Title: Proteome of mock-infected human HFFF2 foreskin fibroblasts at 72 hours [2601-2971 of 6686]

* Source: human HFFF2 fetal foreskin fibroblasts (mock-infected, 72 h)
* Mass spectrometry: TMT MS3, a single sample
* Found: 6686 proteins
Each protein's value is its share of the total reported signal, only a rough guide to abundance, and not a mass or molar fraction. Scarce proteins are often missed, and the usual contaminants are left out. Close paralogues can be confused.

rank	gene name	accession	description	abundance (ppm)
2601	CCDC186	Q7Z3E2	Coiled-coil domain-containing protein 186	84
2602	DNASE2	O00115	Deoxyribonuclease-2-alpha	84
2603	RIOK2	Q9BVS4	Serine/threonine-protein kinase RIO2	84
2604	MAN1B1	Q9UKM7	Endoplasmic reticulum mannosyl-oligosaccharide 1,2-alpha-mannosidase	84
2605	BAX	Q07812	Apoptosis regulator BAX	84
2606	BCAS2	O75934	Pre-mRNA-splicing factor SPF27	84
2607	IFIT3	O14879	Interferon-induced protein with tetratricopeptide repeats 3	84
2608	PSME3	P61289	Proteasome activator complex subunit 3	84
2609	MAP4K3	Q8IVH8	Mitogen-activated protein kinase kinase kinase kinase 3	84
2610	ARPIN	Q7Z6K5	Arpin	84
2611	GIPC1	O14908	PDZ domain-containing protein GIPC1	84
2612	CYTH3	O43739	Cytohesin-3	84
2613	NECTIN2	Q92692	Nectin-2	83
2614	TBC1D10B	Q4KMP7	TBC1 domain family member 10B	83
2615	APLP2	Q06481	Amyloid beta precursor like protein 2	83
2616	AP3M1	Q9Y2T2	AP-3 complex subunit mu-1	83
2617	MAIP1	Q8WWC4	m-AAA protease-interacting protein 1, mitochondrial	83
2618	APOOL	Q6UXV4	MICOS complex subunit MIC27	83
2619	WDFY3	Q8IZQ1	WD repeat and FYVE domain-containing protein 3	83
2620	XPO4	Q9C0E2	Exportin-4	83
2621	NFXL1	Q6ZNB6	NF-X1-type zinc finger protein NFXL1	83
2622	PTEN	P60484	Phosphatidylinositol 3,4,5-trisphosphate 3-phosphatase and dual-specificity protein phosphatase PTEN	83
2623	FOXK1	P85037	Forkhead box protein K1	83
2624	SRSF6	Q13247	Serine/arginine-rich splicing factor 6	83
2625	DHX8	Q14562	ATP-dependent RNA helicase DHX8	83
2626	CETN2	P41208	Centrin-2	83
2627	SPTLC2	O15270	Serine palmitoyltransferase 2	83
2628	RBM27	Q9P2N5	RNA-binding protein 27	83
2629	ZNF598	Q86UK7	E3 ubiquitin-protein ligase ZNF598	83
2630	TXNDC11	Q6PKC3	Thioredoxin domain-containing protein 11	83
2631	STAG1	Q8WVM7	Cohesin subunit SA-1	83
2632	MRPS9	P82933	Small ribosomal subunit protein uS9m	83
2633	GMDS	O60547	GDP-mannose 4,6 dehydratase	83
2634	DKC1	O60832	H/ACA ribonucleoprotein complex subunit DKC1	83
2635	LARP4B	Q92615	La-related protein 4B	83
2636	CTSZ	Q9UBR2	Cathepsin Z	83
2637	INTS4	Q96HW7	Integrator complex subunit 4	83
2638	PDCL3	Q9H2J4	Phosducin-like protein 3	83
2639	SLC38A10	Q9HBR0	Solute carrier family 38 member 10	82
2640	MRI1	Q9BV20	Methylthioribose-1-phosphate isomerase	82
2641	RMDN3	Q96TC7	Regulator of microtubule dynamics protein 3	82
2642	PTPN9	P43378	Tyrosine-protein phosphatase non-receptor type 9	82
2643	LOXL1	Q08397	Lysyl oxidase homolog 1	82
2644	SLAIN2	Q9P270	SLAIN motif-containing protein 2	82
2645	MVK	Q03426	Mevalonate kinase	82
2646	CC2D1B	Q5T0F9	Coiled-coil and C2 domain-containing protein 1B	82
2647	TRMT5	Q32P41	tRNA (guanine(37)-N(1))-methyltransferase	82
2648	WDR70	Q9NW82	WD repeat-containing protein 70	82
2649	PDCD6	O75340	Programmed cell death protein 6	82
2650	TRRAP	Q9Y4A5	Transformation/transcription domain-associated protein	82
2651	PCF11	O94913	Pre-mRNA cleavage complex 2 protein Pcf11	82
2652	TST	Q16762	Thiosulfate sulfurtransferase	82
2653	ARHGAP12	Q8IWW6	Rho GTPase-activating protein 12	82
2654	MICAL3	Q7RTP6	[F-actin]-monooxygenase MICAL3	82
2655	TRIP10	Q15642	Cdc42-interacting protein 4	82
2656	CDC42EP4	Q9H3Q1	Cdc42 effector protein 4	82
2657	SPRYD7	Q5W111	SPRY domain-containing protein 7	82
2658	RHOG	P84095	Rho-related GTP-binding protein RhoG	82
2659	CDK11B	P21127	Cyclin-dependent kinase 11B	82
2660	PRKG1	Q13976	cGMP-dependent protein kinase 1	82
2661	ASL	P04424	Argininosuccinate lyase	82
2662	HECTD3	Q5T447	E3 ubiquitin-protein ligase HECTD3	82
2663	DOCK9	Q9BZ29	Dedicator of cytokinesis protein 9	82
2664	ITGB3	P05106	Integrin beta-3	82
2665	SQSTM1	Q13501	Sequestosome-1	82
2666	PACSIN3	Q9UKS6	Protein kinase C and casein kinase substrate in neurons protein 3	82
2667	TSPYL5	Q86VY4	Testis-specific Y-encoded-like protein 5	82
2668	MRPS31	Q92665	Small ribosomal subunit protein mS31	82
2669	BAG6	P46379	Large proline-rich protein BAG6	81
2670	ARHGAP21	Q5T5U3	Rho GTPase-activating protein 21	81
2671	DAG1	Q14118	Dystroglycan 1	81
2672	NDUFA2	O43678	NADH dehydrogenase [ubiquinone] 1 alpha subcomplex subunit 2	81
2673	LTBR	P36941	Tumor necrosis factor receptor superfamily member 3	81
2674	PHPT1	Q9NRX4	14 kDa phosphohistidine phosphatase	81
2675	QKI	Q96PU8	KH domain-containing RNA-binding protein QKI	81
2676	LRSAM1	Q6UWE0	E3 ubiquitin-protein ligase LRSAM1	81
2677	STX12	Q86Y82	Syntaxin-12	81
2678	CHUK	O15111	Inhibitor of nuclear factor kappa-B kinase subunit alpha	81
2679	DIAPH2	O60879	Protein diaphanous homolog 2	81
2680	FTO	Q9C0B1	Alpha-ketoglutarate-dependent dioxygenase FTO	81
2681	SOS1	Q07889	Son of sevenless homolog 1	81
2682	APIP	Q96GX9	Methylthioribulose-1-phosphate dehydratase	81
2683	LRRC17	Q8N6Y2	Leucine-rich repeat-containing protein 17	81
2684	MPHOSPH10	O00566	U3 small nucleolar ribonucleoprotein protein MPP10	81
2685	TBC1D13	Q9NVG8	TBC1 domain family member 13	81
2686	CARMIL1	Q5VZK9	F-actin-uncapping protein LRRC16A	81
2687	FXR2	P51116	RNA-binding protein FXR2	81
2688	TNFRSF11B	O00300	Tumor necrosis factor receptor superfamily member 11B	81
2689	PARD3B	Q8TEW8	Partitioning defective 3 homolog B	81
2690	VAMP5	O95183	Vesicle-associated membrane protein 5	81
2691	HMGCL	P35914	Hydroxymethylglutaryl-CoA lyase, mitochondrial	81
2692	CCPG1	Q9ULG6	Cell cycle progression protein 1	81
2693	NDUFA7	O95182	NADH dehydrogenase [ubiquinone] 1 alpha subcomplex subunit 7	81
2694	STX5	Q13190	Syntaxin-5	81
2695	VPS33B	Q9H267	Vacuolar protein sorting-associated protein 33B	81
2696	PEX14	O75381	Peroxisomal membrane protein PEX14	81
2697	SMURF2	Q9HAU4	E3 ubiquitin-protein ligase SMURF2	81
2698	DNAJC5	Q9H3Z4	DnaJ homolog subfamily C member 5	81
2699	ANKRD13A	Q8IZ07	Ankyrin repeat domain-containing protein 13A	81
2700	NCOA7	Q8NI08	Nuclear receptor coactivator 7	81
2701	PDHX	O00330	Pyruvate dehydrogenase protein X component, mitochondrial	81
2702	RBM34	P42696	RNA-binding protein 34	81
2703	WBP11	Q9Y2W2	WW domain-binding protein 11	81
2704	SPEN	Q96T58	Msx2-interacting protein	81
2705	PPIL2	Q13356	RING-type E3 ubiquitin-protein ligase PPIL2	80
2706	SBF1	O95248	Myotubularin-related protein 5	80
2707	HLA-C	P10321	HLA class I histocompatibility antigen, C alpha chain	80
2708	UCHL3	P15374	Ubiquitin carboxyl-terminal hydrolase isozyme L3	80
2709	SNRPGP15	A8MWD9	Putative small nuclear ribonucleoprotein G-like protein 15	80
2710	TSPO	P30536	Translocator protein	80
2711	TBK1	Q9UHD2	Serine/threonine-protein kinase TBK1	80
2712	CNOT3	O75175	CCR4-NOT transcription complex subunit 3	80
2713	PELP1	Q8IZL8	Proline-, glutamic acid- and leucine-rich protein 1	80
2714	NDUFA12	Q9UI09	NADH dehydrogenase [ubiquinone] 1 alpha subcomplex subunit 12	80
2715	LLGL1	Q15334	Lethal(2) giant larvae protein homolog 1	80
2716	SLC7A1	P30825	High affinity cationic amino acid transporter 1	80
2717	MAP3K7	O43318	Mitogen-activated protein kinase kinase kinase 7	80
2718	MCM4	P33991	DNA replication licensing factor MCM4	80
2719	TECPR2	O15040	Tectonin beta-propeller repeat-containing protein 2	80
2720	GLRX	P35754	Glutaredoxin-1	80
2721	PHF6	Q8IWS0	PHD finger protein 6	80
2722	EMC7	Q9NPA0	Endoplasmic reticulum membrane protein complex subunit 7	80
2723	WDHD1	O75717	WD repeat and HMG-box DNA-binding protein 1	80
2724	WTAP	Q15007	Pre-mRNA-splicing regulator WTAP	80
2725	NID1	P14543	Nidogen-1	80
2726	PPP6C	O00743	Serine/threonine-protein phosphatase 6 catalytic subunit	80
2727	ARHGEF40	Q8TER5	Rho guanine nucleotide exchange factor 40	79
2728	NT5DC3	Q86UY8	5'-nucleotidase domain-containing protein 3	79
2729	MORC2	Q9Y6X9	ATPase MORC2	79
2730	PTBP3	O95758	Polypyrimidine tract-binding protein 3	79
2731	FEN1	P39748	Flap endonuclease 1	79
2732	PDE1C	Q14123	Dual specificity calcium/calmodulin-dependent 3',5'-cyclic nucleotide phosphodiesterase 1C	79
2733	HSPBP1	Q9NZL4	Hsp70-binding protein 1	79
2734	ARPC5L	Q9BPX5	Actin-related protein 2/3 complex subunit 5-like protein	79
2735	NUP188	Q5SRE5	Nucleoporin NUP188	79
2736	LYAR	Q9NX58	Cell growth-regulating nucleolar protein	79
2737	USP16	Q9Y5T5	Ubiquitin carboxyl-terminal hydrolase 16	79
2738	HELZ2	Q9BYK8	3'-5' exoribonuclease HELZ2	79
2739	BET1L	Q9NYM9	BET1-like protein	79
2740	TXNRD2	Q9NNW7	Thioredoxin reductase 2, mitochondrial	79
2741	DNAJC1	Q96KC8	DnaJ homolog subfamily C member 1	79
2742	LEMD2	Q8NC56	LEM domain-containing protein 2	79
2743	NDUFS3	O75489	NADH dehydrogenase [ubiquinone] iron-sulfur protein 3, mitochondrial	79
2744	UFC1	Q9Y3C8	Ubiquitin-fold modifier-conjugating enzyme 1	79
2745	TPBG	Q13641	Trophoblast glycoprotein	79
2746	MTIF3	Q9H2K0	Translation initiation factor IF-3, mitochondrial	79
2747	SLC12A6	Q9UHW9	Solute carrier family 12 member 6	79
2748	HMGB3	O15347	High mobility group protein B3	79
2749	CCND1	P24385	G1/S-specific cyclin-D1	79
2750	KPNA4	O00629	Importin subunit alpha-3	79
2751	EPG5	Q9HCE0	Ectopic P granules protein 5 homolog	79
2752	PPP4R1	Q8TF05	Serine/threonine-protein phosphatase 4 regulatory subunit 1	79
2753	NUP62	P37198	Nuclear pore glycoprotein p62	79
2754	RIC8A	Q9NPQ8	Chaperone Ric-8A	79
2755	WDR43	Q15061	WD repeat-containing protein 43	79
2756	LPCAT1	Q8NF37	Lysophosphatidylcholine acyltransferase 1	78
2757	REEP3	Q6NUK4	Receptor expression-enhancing protein 3	78
2758	PPIG	Q13427	Peptidyl-prolyl cis-trans isomerase G	78
2759	FTH1	P02794	Ferritin heavy chain	78
2760	CNPY3	Q9BT09	Protein canopy homolog 3	78
2761	MIF	P14174	Macrophage migration inhibitory factor	78
2762	IRAK4	Q9NWZ3	Interleukin-1 receptor-associated kinase 4	78
2763	SEC61B	P60468	Protein transport protein Sec61 subunit beta	78
2764	NOSIP	Q9Y314	Nitric oxide synthase-interacting protein	78
2765	SLC9A1	P19634	Sodium/hydrogen exchanger 1	78
2766	PLXNA1	Q9UIW2	Plexin-A1	78
2767	IMPDH1	P20839	Inosine-5'-monophosphate dehydrogenase 1	78
2768	ZC3H18	Q86VM9	Zinc finger CCCH domain-containing protein 18	78
2769	KPNA1	P52294	Importin subunit alpha-5	78
2770	KHDRBS3	O75525	KH domain-containing, RNA-binding, signal transduction-associated protein 3	78
2771	TSC1	Q92574	Hamartin	78
2772	SNRPD3	P62318	Small nuclear ribonucleoprotein Sm D3	77
2773	EXOC6	Q8TAG9	Exocyst complex component 6	77
2774	FAR1	Q8WVX9	Fatty acyl-CoA reductase 1	77
2775	FXN	Q16595	Frataxin, mitochondrial	77
2776	PPP1R8	Q12972	Nuclear inhibitor of protein phosphatase 1	77
2777	SDC1	P18827	Syndecan-1	77
2778	WDR5	P61964	WD repeat-containing protein 5	77
2779	MTPAP	Q9NVV4	Poly(A) RNA polymerase, mitochondrial	77
2780	ADGRE5	P48960	Adhesion G protein-coupled receptor E5	77
2781	TBCC	Q15814	Tubulin-specific chaperone C	77
2782	GNE	Q9Y223	Bifunctional UDP-N-acetylglucosamine 2-epimerase/N-acetylmannosamine kinase	77
2783	FAF1	Q9UNN5	FAS-associated factor 1	77
2784	GGCX	P38435	Vitamin K-dependent gamma-carboxylase	77
2785	HDAC2	Q92769	Histone deacetylase 2	77
2786	SELENOM	Q8WWX9	Selenoprotein M	77
2787	RBM15	Q96T37	RNA-binding protein 15	77
2788	DHRS7	Q9Y394	Dehydrogenase/reductase SDR family member 7	77
2789	ZNF330	Q9Y3S2	Zinc finger protein 330	77
2790	SLC12A4	Q9UP95	Solute carrier family 12 member 4	77
2791	SCRN2	Q96FV2	Secernin-2	77
2792	AAMDC	Q9H7C9	Mth938 domain-containing protein	77
2793	PUS1	Q9Y606	Pseudouridylate synthase 1 homolog	77
2794	NOC2L	Q9Y3T9	Nucleolar complex protein 2 homolog	77
2795	AKAP11	Q9UKA4	A-kinase anchor protein 11	77
2796	TBC1D4	O60343	TBC1 domain family member 4	76
2797	TCAF1	Q9Y4C2	TRPM8 channel-associated factor 1	76
2798	DECR2	Q9NUI1	Peroxisomal 2,4-dienoyl-CoA reductase [(3E)-enoyl-CoA-producing]	76
2799	UBE2V2	Q15819	Ubiquitin-conjugating enzyme E2 variant 2	76
2800	RBPMS	Q93062	RNA-binding protein with multiple splicing	76
2801	NDUFS2	O75306	NADH dehydrogenase [ubiquinone] iron-sulfur protein 2, mitochondrial	76
2802	RNASET2	O00584	Ribonuclease T2	76
2803	TXNDC9	O14530	Thioredoxin domain-containing protein 9	76
2804	STXBP5	Q5T5C0	Syntaxin-binding protein 5	76
2805	CPSF2	Q9P2I0	Cleavage and polyadenylation specificity factor subunit 2	76
2806	PTN	P21246	Pleiotrophin	76
2807	PUS7	Q96PZ0	Pseudouridylate synthase 7 homolog	76
2808	COG8	Q96MW5	Conserved oligomeric Golgi complex subunit 8	76
2809	CDC42EP1	Q00587	Cdc42 effector protein 1	76
2810	BTF3L4	Q96K17	Transcription factor BTF3 homolog 4	76
2811	EIF4ENIF1	Q9NRA8	Eukaryotic translation initiation factor 4E transporter	76
2812	MRTO4	Q9UKD2	mRNA turnover protein 4 homolog	76
2813	CASP3	P42574	Caspase-3	76
2814	FAM98B	Q52LJ0	Protein FAM98B	76
2815	CRNKL1	Q9BZJ0	Crooked neck-like protein 1	76
2816	HPCAL1	P37235	Hippocalcin-like protein 1	76
2817	UBR2	Q8IWV8	E3 ubiquitin-protein ligase UBR2	76
2818	WDFY1	Q8IWB7	WD repeat and FYVE domain-containing protein 1	76
2819	PALS1	Q8N3R9	Protein PALS1	76
2820	SH3D19	Q5HYK7	SH3 domain-containing protein 19	76
2821	SLC7A5	Q01650	Large neutral amino acids transporter small subunit 1	76
2822	ACAA1	P09110	3-ketoacyl-CoA thiolase, peroxisomal	76
2823	IRF2BPL	Q9H1B7	Probable E3 ubiquitin-protein ligase IRF2BPL	76
2824	DHX57	Q6P158	Putative ATP-dependent RNA helicase DHX57	76
2825	NKRF	O15226	NF-kappa-B-repressing factor	76
2826	FAM91A1	Q658Y4	Protein FAM91A1	76
2827	CRBN	Q96SW2	Protein cereblon	76
2828	TOMM5	Q8N4H5	Mitochondrial import receptor subunit TOM5 homolog	76
2829	PIGK	Q92643	GPI-anchor transamidase	76
2830	TRPV2	Q9Y5S1	Transient receptor potential cation channel subfamily V member 2	76
2831	PPP4R2	Q9NY27	Serine/threonine-protein phosphatase 4 regulatory subunit 2	76
2832	PYCARD	Q9ULZ3	Apoptosis-associated speck-like protein containing a CARD	76
2833	ABHD12	Q8N2K0	Lysophosphatidylserine lipase ABHD12	76
2834	ENDOD1	O94919	Endonuclease domain-containing 1 protein	75
2835	CPT1A	P50416	Carnitine O-palmitoyltransferase 1, liver isoform	75
2836	GCC1	Q96CN9	GRIP and coiled-coil domain-containing protein 1	75
2837	VPS37A	Q8NEZ2	Vacuolar protein sorting-associated protein 37A	75
2838	TECR	Q9NZ01	Very-long-chain enoyl-CoA reductase	75
2839	TMCO3	Q6UWJ1	Transmembrane and coiled-coil domain-containing protein 3	75
2840	CALCOCO1	Q9P1Z2	Calcium-binding and coiled-coil domain-containing protein 1	75
2841	TBC1D8B	Q0IIM8	TBC1 domain family member 8B	75
2842	SDAD1	Q9NVU7	Protein SDA1 homolog	75
2843	RAB5A	P20339	Ras-related protein Rab-5A	75
2844	MIPEP	Q99797	Mitochondrial intermediate peptidase	75
2845	DCAF8	Q5TAQ9	DDB1- and CUL4-associated factor 8	75
2846	NPEPL1	Q8NDH3	Probable aminopeptidase NPEPL1	75
2847	FBXL20	Q96IG2	F-box/LRR-repeat protein 20	75
2848	KRR1	Q13601	KRR1 small subunit processome component homolog	75
2849	THBS2	P35442	Thrombospondin-2	75
2850	CLPP	Q16740	ATP-dependent Clp protease proteolytic subunit, mitochondrial	75
2851	SHFL	Q9NUL5	Shiftless antiviral inhibitor of ribosomal frameshifting protein	75
2852	SPTB	P11277	Spectrin beta chain, erythrocytic	75
2853	PDE12	Q6L8Q7	2',5'-phosphodiesterase 12	75
2854	TIGAR	Q9NQ88	Fructose-2,6-bisphosphatase TIGAR	75
2855	RPF2	Q9H7B2	Ribosome production factor 2 homolog	75
2856	NDUFA5	Q16718	NADH dehydrogenase [ubiquinone] 1 alpha subcomplex subunit 5	74
2857	RUFY3	Q7L099	Protein RUFY3	74
2858	DIABLO	Q9NR28	Diablo IAP-binding mitochondrial protein	74
2859	FIBP	O43427	Acidic fibroblast growth factor intracellular-binding protein	74
2860	SRCAP	Q6ZRS2	Helicase SRCAP	74
2861	HEATR5A	Q86XA9	HEAT repeat-containing protein 5A	74
2862	UTP25	Q68CQ4	U3 small nucleolar RNA-associated protein 25 homolog	74
2863	PARVB	Q9HBI1	Beta-parvin	74
2864	CNRIP1	Q96F85	CB1 cannabinoid receptor-interacting protein 1	74
2865	CASP7	P55210	Caspase-7	74
2866	H2AZ1	P0C0S5	Histone H2A.Z	74
2867	PTPN12	Q05209	Tyrosine-protein phosphatase non-receptor type 12	74
2868	PGRMC2	O15173	Membrane-associated progesterone receptor component 2	74
2869	CCNG1	P51959	Cyclin-G1	74
2870	TLE1	Q04724	Transducin-like enhancer protein 1	74
2871	RIPK2	O43353	Receptor-interacting serine/threonine-protein kinase 2	74
2872	RPL37	P61927	Large ribosomal subunit protein eL37	74
2873	TTC39C	Q8N584	Tetratricopeptide repeat protein 39C	74
2874	RHEB	Q15382	GTP-binding protein Rheb	74
2875	ATG7	O95352	Ubiquitin-like modifier-activating enzyme ATG7	74
2876	SPAG7	O75391	Sperm-associated antigen 7	74
2877	ATP6V1D	Q9Y5K8	V-type proton ATPase subunit D	73
2878	NARS2	Q96I59	Asparaginyl-tRNA synthetase	73
2879	EXOC6B	Q9Y2D4	Exocyst complex component 6B	73
2880	ZC3H4	Q9UPT8	Zinc finger CCCH domain-containing protein 4	73
2881	GM2A	P17900	Ganglioside GM2 activator	73
2882	ARGLU1	Q9NWB6	Arginine and glutamate-rich protein 1	73
2883	TNS2	Q63HR2	Tensin-2	73
2884	NENF	Q9UMX5	Neudesin	73
2885	EIF1B	O60739	Eukaryotic translation initiation factor 1b	73
2886	UBE2G1	P62253	Ubiquitin-conjugating enzyme E2 G1	73
2887	SERPINB7	O75635	Serpin B7	73
2888	CROT	Q9UKG9	Peroxisomal carnitine O-octanoyltransferase	73
2889	PIK3C3	Q8NEB9	Phosphatidylinositol 3-kinase catalytic subunit type 3	73
2890	KANK1	Q14678	KN motif and ankyrin repeat domain-containing protein 1	73
2891	HS1BP3	Q53T59	HCLS1-binding protein 3	73
2892	UBR3	Q6ZT12	E3 ubiquitin-protein ligase UBR3	73
2893	MXRA8	Q9BRK3	Matrix remodeling-associated protein 8	73
2894	DNAJA3	Q96EY1	DnaJ homolog subfamily A member 3, mitochondrial	73
2895	ZRANB2	O95218	Zinc finger Ran-binding domain-containing protein 2	73
2896	XPO5	Q9HAV4	Exportin-5	73
2897	NME4	O00746	Nucleoside diphosphate kinase, mitochondrial	73
2898	PHF2	O75151	Lysine-specific demethylase PHF2	73
2899	YTHDC2	Q9H6S0	3'-5' RNA helicase YTHDC2	73
2900	SLIT2	O94813	Slit homolog 2 protein	73
2901	RNF214	Q8ND24	RING finger protein 214	73
2902	MRRF	Q96E11	Ribosome-recycling factor, mitochondrial	73
2903	PATL1	Q86TB9	Protein PAT1 homolog 1	73
2904	PPP4R3B	Q5MIZ7	Serine/threonine-protein phosphatase 4 regulatory subunit 3B	73
2905	NDUFS6	O75380	NADH dehydrogenase [ubiquinone] iron-sulfur protein 6, mitochondrial	72
2906	NPC1	O15118	NPC intracellular cholesterol transporter 1	72
2907	FHIP2A	Q5W0V3	FHF complex subunit HOOK interacting protein 2A	72
2908	CAPN5	O15484	Calpain-5	72
2909	OBSL1	O75147	Obscurin-like protein 1	72
2910	ENO2	P09104	Gamma-enolase	72
2911	ALPL	P05186	Alkaline phosphatase, tissue-nonspecific isozyme	72
2912	VPS13A	Q96RL7	Intermembrane lipid transfer protein VPS13A	72
2913	AGO3	Q9H9G7	Protein argonaute-3	72
2914	PCNT	O95613	Pericentrin	72
2915	GTF2F2	P13984	General transcription factor IIF subunit 2	72
2916	ATP5MG	O75964	ATP synthase F(0) complex subunit g, mitochondrial	72
2917	NGLY1	Q96IV0	Peptide-N(4)-(N-acetyl-beta-glucosaminyl)asparagine amidase	72
2918	HNRNPH2	P55795	Heterogeneous nuclear ribonucleoprotein H2	72
2919	DNPEP	Q9ULA0	Aspartyl aminopeptidase	72
2920	CAMSAP1	Q5T5Y3	Calmodulin-regulated spectrin-associated protein 1	72
2921	USP32	Q8NFA0	Ubiquitin carboxyl-terminal hydrolase 32	72
2922	AKAP8L	Q9ULX6	A-kinase anchor protein 8-like	72
2923	BMS1	Q14692	Ribosome biogenesis protein BMS1 homolog	72
2924	PLCD1	P51178	1-phosphatidylinositol 4,5-bisphosphate phosphodiesterase delta-1	72
2925	SLC25A25	Q6KCM7	Mitochondrial adenyl nucleotide antiporter SLC25A25	72
2926	RAB32	Q13637	Ras-related protein Rab-32	72
2927	PARP9	Q8IXQ6	Protein mono-ADP-ribosyltransferase PARP9	71
2928	PKD2	Q13563	Polycystin-2	71
2929	CNOT10	Q9H9A5	CCR4-NOT transcription complex subunit 10	71
2930	LRBA	P50851	Lipopolysaccharide-responsive and beige-like anchor protein	71
2931	DAPK3	O43293	Death-associated protein kinase 3	71
2932	MED16	Q9Y2X0	Mediator of RNA polymerase II transcription subunit 16	71
2933	POP1	Q99575	Ribonucleases P/MRP protein subunit POP1	71
2934	MTA1	Q13330	Metastasis-associated protein MTA1	71
2935	PPIL3	Q9H2H8	Peptidyl-prolyl cis-trans isomerase-like 3	71
2936	ATP6V1F	Q16864	V-type proton ATPase subunit F	71
2937	ACSF2	Q96CM8	Medium-chain acyl-CoA ligase ACSF2, mitochondrial	71
2938	ZNF512	Q96ME7	Zinc finger protein 512	71
2939	B2M	P61769	Beta-2-microglobulin	71
2940	MAGOH	P61326	Protein mago nashi homolog	71
2941	LSM4	Q9Y4Z0	U6 snRNA-associated Sm-like protein LSm4	71
2942	ERCC2	P18074	General transcription and DNA repair factor IIH helicase subunit XPD	71
2943	CNOT2	Q9NZN8	CCR4-NOT transcription complex subunit 2	71
2944	CAMSAP2	Q08AD1	Calmodulin-regulated spectrin-associated protein 2	71
2945	CNPY2	Q9Y2B0	Protein canopy homolog 2	71
2946	GPATCH8	Q9UKJ3	G patch domain-containing protein 8	71
2947	ACTL6A	O96019	Actin-like protein 6A	71
2948	MARK2	Q7KZI7	Serine/threonine-protein kinase MARK2	71
2949	MRPL17	Q9NRX2	Large ribosomal subunit protein bL17m	71
2950	FMNL3	Q8IVF7	Formin-like protein 3	71
2951	ACADSB	P45954	Short/branched chain specific acyl-CoA dehydrogenase, mitochondrial	71
2952	FGF2	P09038	Fibroblast growth factor 2	71
2953	NIPSNAP1	Q9BPW8	Protein NipSnap homolog 1	71
2954	YARS2	Q9Y2Z4	Tyrosine--tRNA ligase, mitochondrial	71
2955	WDR77	Q9BQA1	Methylosome protein WDR77	71
2956	TMX2	Q9Y320	Thioredoxin-related transmembrane protein 2	71
2957	TJAP1	Q5JTD0	Tight junction-associated protein 1	71
2958	UTP4	Q969X6	U3 small nucleolar RNA-associated protein 4 homolog	71
2959	F3	P13726	Tissue factor	71
2960	RELA	Q04206	Transcription factor p65	71
2961	BCL10	O95999	B-cell lymphoma/leukemia 10	70
2962	CCDC91	Q7Z6B0	Coiled-coil domain-containing protein 91	70
2963	SIN3A	Q96ST3	Paired amphipathic helix protein Sin3a	70
2964	MASP1	P48740	Mannan-binding lectin serine protease 1	70
2965	PCCB	P05166	Propionyl-CoA carboxylase beta chain, mitochondrial	70
2966	DTX3L	Q8TDB6	E3 ubiquitin-protein ligase DTX3L	70
2967	SCO2	O43819	Protein SCO2 homolog, mitochondrial	70
2968	PPP3R1	P63098	Calcineurin subunit B type 1	70
2969	KIF1B	O60333	Kinesin-like protein KIF1B	70
2970	BIN3	Q9NQY0	Bridging integrator 3	70
2971	DCPS	Q96C86	m7GpppX diphosphatase	70